Title: Lactobacillic acid

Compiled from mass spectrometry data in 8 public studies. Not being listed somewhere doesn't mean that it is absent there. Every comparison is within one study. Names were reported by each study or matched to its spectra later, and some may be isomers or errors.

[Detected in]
* colon contents (Mus musculus); 2 studies
* cecal contents (Mus musculus); 2 studies
* right ventricle (Rattus norvegicus); 2 studies
* blood plasma (Homo sapiens); 1 study
* cecum (Mus musculus with Escherichia coli); 1 study
* cecum (Mus musculus); 1 study
* stomach contents (Mus musculus); 1 study
* proximal small intestine contents (Mus musculus); 1 study
* mid small intestine contents (Mus musculus); 1 study
* distal small intestine contents (Mus musculus); 1 study
* feces (microbial community with Homo sapiens); 1 study

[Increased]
* restraint stress (collected 45 min later) vs naive, in caecal contents of adult male conventional C57BL/6J mice: 2.1x (n=7)

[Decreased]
* amoxicillin vs vehicle, in luminal contents of the cecum of C57BL/6 mice: 3.6x (n=6)
* amoxicillin vs vehicle, in luminal contents of the colon of C57BL/6 mice: 2.2x (n=5)
* week 4 vs week 1 after diagnosis, in stool of people with primary Clostridioides difficile infection: 1.9x (n=36)